# Secretory carrier-associated membrane protein 5 (Scamp5) in Rattus norvegicus [Q9JKE3]

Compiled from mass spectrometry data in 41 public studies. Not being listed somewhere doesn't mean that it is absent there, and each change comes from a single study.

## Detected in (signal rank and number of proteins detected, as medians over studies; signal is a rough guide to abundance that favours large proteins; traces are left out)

cerebral cortex; rank 340 of 3900 (1 study)
spinal cord; rank 720 of 5500 (4 studies, 140 to 1300)
frontal cortex; rank 750 of 5800 (2 studies, 640 to 870)
medial amygdala; rank 720 of 4500 (1 study)
hippocampus; rank 880 of 4200 (10 studies, middle half 400 to 1000)
neocortex; rank 790 of 3300 (1 study)
brain; rank 820 of 3200 (9 studies, middle half 750 to 870)
cerebellum molecular layer; rank 1000 of 5100 (1 study)
nucleus accumbens; rank 1200 of 5900 (2 studies, 510 to 1900)
cerebellar white matter; rank 1100 of 4900 (1 study)
cultured neuronal cells; rank 1500 of 6300 (1 study)
medial prefrontal cortex; rank 1300 of 4500 (1 study)
lateral septum; rank 1200 of 3800 (1 study)
cortical neurons; rank 1400 of 3300 (2 studies, 1300 to 1500)
kidney tubules; rank 2300 of 5900 (1 study)
kidney; rank 3100 of 7600 (2 studies, 1300 to 4800)
INS-1E cells; rank 3600 of 10000 (1 study)
PC12 cells; rank 2200 of 3600 (1 study)
glomerulus; rank 3100 of 6200 (1 study)
neurointermediate lobe of pituitary; rank 4800 of 7000 (1 study)

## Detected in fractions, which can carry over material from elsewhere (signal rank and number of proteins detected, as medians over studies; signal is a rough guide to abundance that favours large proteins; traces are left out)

brain, synaptic vesicles; rank 33 of 2300 (2 studies, 32 to 34)
frontal cortex, synaptosomes; rank 620 of 6700 (1 study)
hippocampus, synaptosomes; rank 400 of 2100 (1 study)
INS-1E cells, membranes; rank 2400 of 9300 (1 study)

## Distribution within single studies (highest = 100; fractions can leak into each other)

brain 100, kidney 4, testis 1
fractions of INS-1E cells: membranes 100, whole 70, nucleus 43, cytoplasm 12

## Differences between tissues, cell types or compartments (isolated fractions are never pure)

synaptic vesicle fraction vs synaptosome fraction [Rattus norvegicus brain]: 33-fold higher (n=3)
brain vs liver [Rattus norvegicus]: quantified only in brain (n=3)
cytoplasm vs total lysate [Rattus norvegicus INS-1E cells]: 8.4-fold lower (n=3)
nucleus vs total lysate [Rattus norvegicus INS-1E cells]: 1.6-fold lower (n=3)
liver vs brain [Rattus norvegicus]: quantified only in brain (n=8, technical repeats)